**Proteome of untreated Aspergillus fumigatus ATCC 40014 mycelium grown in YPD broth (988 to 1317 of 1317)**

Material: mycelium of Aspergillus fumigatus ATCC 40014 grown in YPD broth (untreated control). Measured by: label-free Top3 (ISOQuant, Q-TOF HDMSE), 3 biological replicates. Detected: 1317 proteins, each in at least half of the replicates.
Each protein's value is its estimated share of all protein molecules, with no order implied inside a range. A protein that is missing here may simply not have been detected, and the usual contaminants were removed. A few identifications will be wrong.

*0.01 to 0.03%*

| Gene | Protein name |
| --- | --- |
| abcC | ABC multidrug transporter C |
| af410 | Methionine aminopeptidase 2-1 |
| AFUA_1G02190 | Ras GTPase Rab11_ putative |
| AFUA_1G02730 | Mitochondrial phosphate carrier protein (Ptp)_ putative |
| AFUA_1G04150 | Tartrate dehydrogenase_ putative |
| AFUA_1G04550 | HMG box protein_ putative |
| AFUA_1G05210 | Guanine nucleotide-binding protein subunit gamma |
| AFUA_1G06860 | Protein phophatase 2C family protein |
| AFUA_1G07090 | EDC4-like protein pdc1 beta-propeller domain-containing protein |
| AFUA_1G09250 | CUE domain protein_ putative |
| AFUA_1G09290 | choline-phosphate cytidylyltransferase |
| AFUA_1G09480 | Vacuolar protein sorting-associated protein 29 |
| AFUA_1G09600 | N-acetyltransferase complex ARD1 subunit_ putative |
| AFUA_1G10040 | HMG box protein_ putative |
| AFUA_1G10670 | V-type proton ATPase subunit H |
| AFUA_1G11180 | Heat shock protein/chaperonin HSP78_ putative |
| AFUA_1G11470 | Endosomal cargo receptor (P24)_ putative |
| AFUA_1G11540 | CORD and CS domain protein |
| AFUA_1G11770 | COPII-coated vesicle protein SurF4/Erv29_ putative |
| AFUA_1G11780 | Uncharacterized protein |
| AFUA_1G11870 | Alpha-MPP |
| AFUA_1G12290 | NADH-ubiquinone oxidoreductase |
| AFUA_1G12390 | G2/M phase checkpoint control protein Sum2_ putative |
| AFUA_1G12730 | 60S ribosomal protein L3 |
| AFUA_1G12920 | Alpha-1_4 glucan phosphorylase |
| AFUA_1G14090 | histidinol-phosphate transaminase |
| AFUA_1G14180 | Methyltransferase (Ncl1)_ putative |
| AFUA_1G14500 | Choriogenin Hminor |
| AFUA_1G14680 | DNA-directed RNA polymerase subunit |
| AFUA_1G14940 | Protein translocation complex componenet (Npl1)_ putative |
| AFUA_1G15830 | Orotidine 5'-phosphate decarboxylase domain-containing protein |
| AFUA_1G15860 | Coatomer subunit delta |
| AFUA_1G16480 | Acid phosphatase_ putative |
| AFUA_2G01640 | tryptophan--tRNA ligase |
| AFUA_2G01850 | Phytanoyl-CoA dioxygenase family protein |
| AFUA_2G02360 | UDP-glucose:glycoprotein glucosyltransferase_ putative |
| AFUA_2G02550 | Phosducin family protein |
| AFUA_2G02580 | HAD superfamily hydrolase_ putative |
| AFUA_2G03110 | Alkaline phosphatase |
| AFUA_2G03790 | Oxysterol binding protein (Osh7)_ putative |
| AFUA_2G04460 | Phosphoglycerate mutase family protein |
| AFUA_2G04520 | hydroxyacid-oxoacid transhydrogenase |
| AFUA_2G05090 | Succinate dehydrogenase assembly factor 3, mitochondrial |
| AFUA_2G05450 | NADH-ubiquinone oxidoreductase 64 kDa subunit_ putative |
| AFUA_2G05670 | Differentiation regulator (Nrd1)_ putative |
| AFUA_2G05800 | IdgA domain protein |
| AFUA_2G06330 | Ubiquitin carboxyl-terminal hydrolase |
| AFUA_2G08190 | Tubulin-specific chaperone A |
| AFUA_2G09180 | Coatomer subunit zeta |
| AFUA_2G09560 | Mitochondrial genome maintenance protein MGM101 |
| AFUA_2G10220 | D-xylose reductase |
| AFUA_2G10590 | Disulfide isomerase_ putative |
| AFUA_2G10920 | Enoyl-CoA hydratase/isomerase family protein |
| AFUA_2G11300 | Methylenetetrahydrofolate reductase_ putative |
| AFUA_2G11750 | Mitochondrial DnaJ chaperone (Mdj1)_ putative |
| AFUA_2G12450 | hydroxymethylglutaryl-CoA lyase |
| AFUA_2G13270 | Alcohol dehydrogenase_ putative |
| AFUA_2G13430 | chitin synthase |
| AFUA_2G13630 | Aromatic aminotransferase Aro8_ putative |
| AFUA_2G14390 | Methyltransferase_ putative |
| AFUA_2G14710 | Arsenite resistance protein Ars2_ putative |
| AFUA_2G14760 | BCS1-like ATPase_ putative |
| AFUA_2G15570 | RAS small monomeric GTPase Rab6_ putative |
| AFUA_2G15660 | Aldehyde dehydrogenase |
| AFUA_2G15770 | Cell wall biogenesis protein/glutathione transferase (Gto1)_ putative |
| AFUA_2G16970 | Large ribosomal subunit protein mL46 |
| AFUA_3G00730 | GST N-terminal domain-containing protein |
| AFUA_3G02580 | Short-chain dehydrogenase/reductase family protein_ putative |
| AFUA_3G03280 | FAD binding monooxygenase_ putative |
| AFUA_3G05480 | Cystathionine gamma-synthase_ putative |
| AFUA_3G05580 | Chitin synthase activator (Chs3)_ putative |
| AFUA_3G06210 | Phosphoribosylaminoimidazole-succinocarboxamide synthase |
| AFUA_3G06550 | phosphoserine phosphatase |
| AFUA_3G07040 | Vacuolar carboxypeptidase Cps1_ putative |
| AFUA_3G07140 | Extracellular developmental signal biosynthesis protein FluG |
| AFUA_3G07310 | Uncharacterized protein |
| AFUA_3G08620 | SH3 domain protein |
| AFUA_3G08900 | Tubulin-specific chaperone c_ putative |
| AFUA_3G08970 | AP complex subunit beta |
| AFUA_3G09220 | Bifunctional cytochrome P450/NADPH--P450 reductase |
| AFUA_3G09700 | Sec23/Sec24 family protein |
| AFUA_3G10390 | Esterase |
| AFUA_3G11750 | Oxysterol binding protein (Osh5)_ putative |
| AFUA_3G12080 | ADP-ribosylation factor 6_ putative |
| AFUA_3G12510 | Vesicular-fusion protein SEC18 |
| AFUA_3G13450 | Oxidoreductase_ short chain dehydrogenase/reductase family superfamily |
| AFUA_4G04740 | Ran exchange factor Prp20/Pim1_ putative |
| AFUA_4G06000 | 50S ribosomal protein L3 |
| AFUA_4G06860 | YCII-related domain-containing protein |
| AFUA_4G06950 | Integral ER membrane protein Scs2_ putative |
| AFUA_4G07390 | Endosomal cargo receptor (Erp5)_ putative |
| AFUA_4G08140 | Threonine dehydratase |
| AFUA_4G08760 | Phospho-2-dehydro-3-deoxyheptonate aldolase |
| AFUA_4G08810 | DUF757 domain protein |
| AFUA_4G09660 | Secretory component protein shr3_ putative |
| AFUA_4G10710 | Vesicle transport v-snare protein_ putative |
| AFUA_4G11840 | Glyoxylate reductase |
| AFUA_4G12240 | Nitrilase_ putitive |
| AFUA_4G12730 | Phosphoserine phosphatase_ putative |
| AFUA_4G13180 | Succinate dehydrogenase assembly factor 2_ mitochondrial |
| AFUA_4G14030 | DUF6924 domain-containing protein |
| AFUA_4G14100 | glutathione transferase |
| AFUA_5G00590 | Sulfotransferase family protein |
| AFUA_5G01030 | Glyceraldehyde-3-phosphate dehydrogenase |
| AFUA_5G01710 | Cytochrome P450 phenylacetate 2-hydroxylase_ putative |
| AFUA_5G02930 | asparaginase |
| AFUA_5G03250 | ubiquitinyl hydrolase 1 |
| AFUA_5G03880 | Signal recognition particle 54 kDa protein |
| AFUA_5G04240 | RNA binding protein Nrd1_ putative |
| AFUA_5G05900 | non-specific serine/threonine protein kinase |
| AFUA_5G06700 | Serine/threonine-protein phosphatase |
| AFUA_5G07150 | Vacuolar protein sorting-associated protein 17 |
| AFUA_5G07340 | DnaJ domain protein Psi_ putative |
| AFUA_5G08120 | Arginine biosynthesis bifunctional protein ArgJ, mitochondrial |
| AFUA_5G08310 | RNA binding protein_ putative |
| AFUA_5G09510 | AMP-dependent synthetase/ligase domain-containing protein |
| AFUA_5G10660 | Pentatricopeptide repeat protein |
| AFUA_5G11110 | Thiamin pyrophosphokinase-related protein |
| AFUA_5G11200 | GMF family protein |
| AFUA_5G11390 | Cell pattern formation-associated protein stuA |
| AFUA_5G11540 | 37S ribosomal protein S5 |
| AFUA_5G11620 | RNA helicase |
| AFUA_5G11930 | U1 small nuclear ribonucleoprotein_ putative |
| AFUA_5G12800 | Large ribosomal subunit protein uL4m |
| AFUA_5G12810 | Mitochondrial large ribosomal subunit YmL35_ putative |
| AFUA_5G12910 | Small nuclear ribonucleoprotein Sm D2 |
| AFUA_5G13510 | Pre-mRNA-processing factor 19 |
| AFUA_6G00660 | FAD binding domain protein |
| AFUA_6G02030 | Aminotransferase_ putative |
| AFUA_6G03400 | Cytochrome c oxidase assembly protein |
| AFUA_6G05130 | snRNA cap binding complex subunit (Gcr3)_ putative |
| AFUA_6G05330 | Small ribosomal subunit protein uS10m |
| AFUA_6G06460 | Fumarylacetoacetate hydrolase family protein |
| AFUA_6G06620 | PRA1 family protein |
| AFUA_6G06870 | non-specific serine/threonine protein kinase |
| AFUA_6G07980 | Cyclin-dependent kinase 1 |
| AFUA_6G09070 | 3'(2')_5'-bisphosphate nucleotidase |
| AFUA_6G09320 | LysM domain protein_ putative |
| AFUA_6G10120 | Zinc-binding oxidoreductase ToxD_ putative |
| AFUA_6G10320 | Glutamate-rich WD repeat-containing protein 1 |
| AFUA_6G10600 | NEDD8-activating enzyme E1 regulatory subunit |
| AFUA_6G10760 | HAD superfamily hydrolase_ putative |
| AFUA_6G12400 | 1_3-beta-glucan synthase |
| AFUA_6G12690 | CRAL/TRIO domain protein |
| AFUA_6G13230 | Nitrilase family protein (Nit3)_ putative |
| AFUA_7G02070 | AIF-like mitochondrial oxidoreductase (Nfrl)_ putative |
| AFUA_7G02470 | mRNA processing protein (Mss51)_ putative |
| AFUA_7G03650 | ER membrane protein complex subunit 2 |
| AFUA_7G04110 | Glucosidase 2 subunit beta |
| AFUA_7G04300 | RhoGAP and Fes/CIP4 domain protein |
| AFUA_7G04420 | Small ribosomal subunit protein mS29 |
| AFUA_7G05210 | CTP synthase |
| AFUA_7G05310 | Splicing factor U2AF subunit |
| AFUA_7G05600 | TPR domain protein |
| AFUA_7G05810 | Ribonucleoprotein_ putative |
| AFUA_7G06020 | Non-repetitive nucleoporin_ putative |
| AFUA_7G06650 | Alpha/beta hydrolase_ putative |
| AFUA_8G00460 | Methionine aminopeptidase |
| AFUA_8G00850 | dihydroorotase |
| AFUA_8G01800 | Thiosulfate sulfurtransferase_ putative |
| AFUA_8G02770 | Cytidine deaminase |
| AFUA_8G05560 | Protein phosphatase PP2A regulatory subunit B |
| AFUA_8G05720 | DUF567 domain protein |
| atg3 | Autophagy-related protein 3 |
| chsG | Chitin synthase G |
| COQ3 | Ubiquinone biosynthesis O-methyltransferase_ mitochondrial |
| crh2 | Crh-like protein 2 |
| cyn1 | Cyanate hydratase |
| dbp3 | ATP-dependent RNA helicase dbp3 |
| ddi1 | DNA damage-inducible protein 1 |
| erg25A | Methylsterol monooxygenase erg25A |
| erg26 | Sterol-4-alpha-carboxylate 3-dehydrogenase erg26, decarboxylating |
| erg3A | Delta(7)-sterol 5(6)-desaturas erg3A |
| erg8 | Phosphomevalonate kinase erg8 |
| erv25 | Endoplasmic reticulum vesicle protein 25 |
| fahA | Fumarylacetoacetase fahA |
| fes1 | Hsp70 nucleotide exchange factor fes1 |
| get4 | Golgi to ER traffic protein 4 |
| hat2 | Histone acetyltransferase type B subunit 2 |
| hse1 | Class E vacuolar protein-sorting machinery protein hse1 |
| htz1 | Histone H2A.Z |
| npl4 | Nuclear protein localization protein 4 |
| pepA | Aspergillopepsin-1 |
| pepP | Probable Xaa-Pro aminopeptidase pepP |
| plb1 | Lysophospholipase 1 |
| PSD2 | Phosphatidylserine decarboxylase proenzyme 2 |
| psoC | Methyltransferase psoC |
| pyrG | Orotidine 5'-phosphate decarboxylase |
| sed4 | Tripeptidyl-peptidase sed4 |
| sey1 | Protein sey1 |
| snx3 | Sorting nexin-3 |
| sodC | Superoxide dismutase [Cu-Zn] |
| spfA | Endoplasmic reticulum transmembrane helix translocase spfA |
| srcA | Endoplasmic reticulum calcium ATPase srcA |
| tmtA | Gliotoxin thiomethyltransferase GtmA |
| tpsA | Alpha,alpha-trehalose-phosphate synthase [UDP-forming] 1 |
| xdhA | Probable D-xylulose reductase A |

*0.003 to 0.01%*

| Gene | Protein name |
| --- | --- |
| AFUA_1G01640 | Kinesin-like protein |
| AFUA_1G03710 | C2H2 finger domain protein_ putative |
| AFUA_1G03960 | Rhodanese domain protein |
| AFUA_1G04040 | Ubiquitin UbiA_ putative |
| AFUA_1G05320 | Disulfide isomerase_ putative |
| AFUA_1G05900 | DnaJ and TPR domain protein |
| AFUA_1G06180 | Trimethyllysine dioxygenase TmlH_ putative |
| AFUA_1G07130 | Dienelactone hydrolase family protein |
| AFUA_1G08760 | Delta-aminolevulinic acid dehydratase |
| AFUA_1G08960 | mRNA stability protein |
| AFUA_1G09130 | PhoD-like phosphatase domain-containing protein |
| AFUA_1G11390 | Cytochrome P450_ putative |
| AFUA_1G11790 | Nucleoside hydrolase_ putative |
| AFUA_1G12380 | WD repeat protein |
| AFUA_1G13060 | Regulator of nonsense transcripts_ putative |
| AFUA_1G15260 | P-loop containing nucleoside triphosphate hydrolase protein |
| AFUA_1G15580 | Acetylserotonin methytransferase-like protein (ASMTL)_ putative |
| AFUA_1G15810 | RNA splicing factor (Pad-1)_ putative |
| AFUA_1G16660 | Translation initiation factor eIF2B subunit gamma |
| AFUA_1G16750 | Sidoreflexin |
| AFUA_2G00750 | Oxidoreductase_ 2OG-Fe(II) oxygenase family_ putative |
| AFUA_2G03950 | Serine/threonine-protein phosphatase |
| AFUA_2G06320 | Replication protein A subunit |
| AFUA_2G08280 | Malic enzyme |
| AFUA_2G09470 | Protein YOP1 |
| AFUA_2G11010 | Dihydroorotate dehydrogenase (quinone)_ mitochondrial |
| AFUA_2G11020 | Triosephosphate isomerase |
| AFUA_2G11520 | MFS monosaccharide transporter_ putative |
| AFUA_2G11680 | 5'-deoxynucleotidase |
| AFUA_2G12580 | Translocation protein SEC62 |
| AFUA_2G12630 | Allergen Asp f 15 |
| AFUA_2G13090 | RNA polymerase II subunit 3 |
| AFUA_2G14620 | Uncharacterized protein |
| AFUA_3G01320 | Homocysteine S-methyltransferase_ putative |
| AFUA_3G01850 | Porphyromonas-type peptidyl-arginine deiminase superfamily |
| AFUA_3G02570 | Polyketide synthase_ putative |
| AFUA_3G06270 | Tim44-like domain-containing protein |
| AFUA_3G06280 | Rho GTPase activator (Rgd1)_ putative |
| AFUA_3G07870 | Extracellular serine-rich protein_ putative |
| AFUA_3G08020 | PX domain protein |
| AFUA_3G09240 | CAIB/BAIF family enzyme |
| AFUA_3G09980 | Uncharacterized protein |
| AFUA_3G10100 | Pre-RNA splicing factor Srp2_ putative |
| AFUA_3G10340 | Rho GTPase Rho 2_ putative |
| AFUA_3G11040 | SNARE-dependent exocytosis protein (Sro7)_ putative |
| AFUA_3G12800 | Clathrin-coated vesiclec protein (Bud7)_ putative |
| AFUA_3G13010 | Zn-dependent hydrolase/oxidoreductase family protein_ putative |
| AFUA_3G14230 | BAR adaptor protein RVS167_ putative |
| AFUA_3G14320 | Golgi transport protein Sly1_ putative |
| AFUA_4G01260 | Mitochondrial chaperone ATPase (Bcs1)_ putative |
| AFUA_4G03900 | Peroxisomal multifunctional beta-oxidation protein (MFP)_ putative |
| AFUA_4G04130 | Mitochondrial ATPase (Afg1)_ putative |
| AFUA_4G04140 | Uncharacterized protein |
| AFUA_4G06180 | Casein kinase II subunit beta |
| AFUA_4G06930 | Methionine aminopeptidase 2-3 |
| AFUA_4G09010 | mRNA splicing protein (Prp39)_ putative |
| AFUA_4G11160 | Cell division control protein Cdc31_ putative |
| AFUA_4G12000 | Phosphatidylinositol phospholipase C |
| AFUA_4G12060 | Vacuolar protein sorting-associated protein 26_ putative |
| AFUA_4G12100 | RWD domain protein (Gir2)_ putative |
| AFUA_4G13070 | Alpha/beta hydrolase_ putative |
| AFUA_4G14010 | Short chain dehydrogenase/reductase family protein |
| AFUA_4G14085 | Cell surface protein_ putative |
| AFUA_5G02240 | NAD dependent epimerase/dehydratase family protein |
| AFUA_5G03310 | Uncharacterized protein |
| AFUA_5G03550 | Plasma membrane ATPase |
| AFUA_5G03610 | Cdc48-dependent protein degradation adaptor protein (Shp1)_ putative |
| AFUA_5G05560 | Inosine triphosphate pyrophosphatase |
| AFUA_5G07320 | Poly [ADP-ribose] polymerase |
| AFUA_5G08030 | Extracellular cellulase CelA/allergen Asp F7-like_ putative |
| AFUA_5G08360 | NAD(P)H-hydrate epimerase |
| AFUA_5G08610 | ThiF domain protein_ putative |
| AFUA_5G09450 | Isoflavone reductase family protein |
| AFUA_5G09640 | Conserved fungal protein |
| AFUA_5G09660 | AP-1 adaptor complex subunit mu_ putative |
| AFUA_5G10510 | ABC transporter_ putative |
| AFUA_5G13000 | CRAL/TRIO domain protein |
| AFUA_6G00390 | Aminotransferase_ putative |
| AFUA_6G02120 | Glycosyltransferase family 31 protein |
| AFUA_6G02620 | 2-dehydropantoate 2-reductase_ putative |
| AFUA_6G03090 | Cytochrome P450 alkane hydroxylase_ putative |
| AFUA_6G03100 | Macro domain-like protein |
| AFUA_6G04210 | Mannosyl-oligosaccharide glucosidase |
| AFUA_6G04540 | Calcineurin subunit B |
| AFUA_6G06800 | Probable carboxypeptidase AFUA_6G06800 |
| AFUA_6G07120 | Nuclear movement protein NudC |
| AFUA_6G08070 | AD domain-containing protein |
| AFUA_6G09310 | chitinase |
| AFUA_6G10290 | GPI-anchored cell wall protein Pst1_ putative |
| AFUA_6G10620 | Nuclear pore complex subunit_ putative |
| AFUA_6G11200 | DENN (AEX-3) domain protein |
| AFUA_6G11240 | Dolichyl-diphosphooligosaccharide--protein glycosyltransferase subunit 4 |
| AFUA_6G11850 | TauD/TfdA-like domain-containing protein |
| AFUA_6G14220 | Kinesin-like protein |
| AFUA_7G00350 | FAD/NAD(P)-binding domain-containing protein |
| AFUA_7G01370 | Thiosulfate sulfurtransferase_ putative |
| AFUA_7G05400 | Uncharacterized protein |
| AFUA_7G06430 | BNR/Asp-box repeat domain protein |
| AFUA_7G06680 | AAA family ATPase_ putative |
| AFUA_8G00430 | EthD domain-containing protein |
| AFUA_8G05340 | Signal peptidase complex subunit 2 |
| bna4 | Kynurenine 3-monooxygenase |
| bna5-2 | Kynureninase 2 |
| COQ7 | 5-demethoxyubiquinone hydroxylase_ mitochondrial |
| end3 | Actin cytoskeleton-regulatory complex protein end3 |
| erb1 | Ribosome biogenesis protein erb1 |
| erg24A | Delta(14)-sterol reductase erg24A |
| erg3B | Delta(7)-sterol 5(6)-desaturase erg3B |
| fsqF | Nonribosomal peptide synthetase-like enzyme fsqF |
| gel2 | 1,3-beta-glucanosyltransferase gel2 |
| get5 | Golgi to ER traffic protein 5 |
| isn1 | IMP-specific 5'-nucleotidase 1 |
| lea1 | U2 small nuclear ribonucleoprotein A' |
| mdr1 | ABC multidrug transporter mdr1 |
| mkk2 | Mitogen-activated protein kinase kinae mkk2 |
| myoA | Myosin-1 |
| opsB | Probable aspartic-type endopeptidase opsB |
| pan1 | Actin cytoskeleton-regulatory complex protein pan1 |
| psoB | Alpha/beta hydrolase psoB |
| psoF | Dual-functional monooxygenase/methyltransferase psoF |
| sec11 | Signal peptidase complex catalytic subunit sec11 |
| tpsB | Alpha,alpha-trehalose-phosphate synthase [UDP-forming] 2 |

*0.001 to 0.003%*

| Gene name | Protein name |
| --- | --- |
| AFUA_1G01530 | GrpB domain protein |
| AFUA_1G15430 | Lipase/esterase_ putative |
| AFUA_1G17110 | Long-chain-alcohol oxidase |
| AFUA_3G00870 | GNAT family N-acetyltransferase_ putative |
| AFUA_3G09110 | Sucrase/ferredoxin domain-containing protein |
| AFUA_3G14980 | Endo-chitosanase |
| AFUA_4G07430 | UBX domain protein_ putative |
| AFUA_4G08970 | PAP2 domain protein |
| AFUA_6G14300 | FAD binding domain protein |
| NRPS14 | PKS-NRPS hybrid synthetase psoA |

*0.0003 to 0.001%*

| Gene | Name |
| --- | --- |
| AFUA_8G00500 | Acetate-CoA ligase_ putative |